**Trypsin-co-occurring domain-containing protein (SCO5268) in Streptomyces coelicolor**

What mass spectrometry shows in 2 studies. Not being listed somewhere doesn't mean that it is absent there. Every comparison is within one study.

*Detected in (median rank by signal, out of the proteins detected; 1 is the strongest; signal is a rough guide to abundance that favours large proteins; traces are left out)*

  cultured cells	#1100 of 2000 (2 studies, 1100 to 1200)

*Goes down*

  strain 2H1A vs wild type, in Streptomyces coelicolor colonies grown on SFM agar: 2.5× (n=3)
  strain 8H1B vs wild type, in Streptomyces coelicolor colonies grown on SFM agar: 3.6× (n=3)
  strain 9H1B vs wild type, in Streptomyces coelicolor colonies grown on SFM agar: 1.9× (n=3)